Title: Hippocampal proteome of aged mice given AAV-delivered XBP1s versus a control vector

Wild-type mice received adeno-associated virus either expressing XBP1s or a mock vector in the brain, and their hippocampi were analysed at 18 months of age. XBP1s is the active transcription factor produced when the ER stress sensor IRE1 splices XBP1 mRNA, and it drives genes for protein folding, ER expansion and secretion.

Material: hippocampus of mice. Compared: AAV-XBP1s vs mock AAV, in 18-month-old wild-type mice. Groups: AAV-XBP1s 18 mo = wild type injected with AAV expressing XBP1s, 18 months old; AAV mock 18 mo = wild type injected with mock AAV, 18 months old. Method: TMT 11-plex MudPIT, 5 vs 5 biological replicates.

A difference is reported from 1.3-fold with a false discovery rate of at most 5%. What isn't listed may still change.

Of 2161 proteins compared, 2 were higher and none lower in “AAV-XBP1s 18 mo” than in “AAV mock 18 mo”.

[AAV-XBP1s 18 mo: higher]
Gene,Accession,Description,Factor,Same direction in,q
2310022B05Rik,Q8C3W1,Uncharacterized protein C1orf198 homolog,2.4-fold,5/5,0.01
Tardbp,Q921F2,TAR DNA-binding protein 43,2.2-fold,5/5,0.001

TDP-43, an RNA-binding protein that aggregates in ALS and frontotemporal dementia, is one of the proteins that rise with viral XBP1s. Transgenic XBP1s mice of the same age do not show the same shift, so the effect may depend on the viral route, the cells it reaches or the expression level.